**Alpha-1,2-galactosyltransferase (gma12) in Schizosaccharomyces pombe**

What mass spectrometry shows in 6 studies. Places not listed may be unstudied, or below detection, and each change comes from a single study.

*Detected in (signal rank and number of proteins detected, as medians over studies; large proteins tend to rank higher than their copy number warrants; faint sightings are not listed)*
* cultured cells	#1300 of 2400 (4 studies, 780 to 1600)

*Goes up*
* phosphate-free medium for 12 h vs before starvation [Schizosaccharomyces pombe whole-cell lysates]: 1.3×
* phosphate-free medium for 24 h vs before starvation [Schizosaccharomyces pombe whole-cell lysates]: 1.3×
* phosphate starvation for 12 h vs phosphate-replete medium [culture medium of Schizosaccharomyces pombe cells grown in defined synthetic medium for 12 h]: 3.4× (n=3)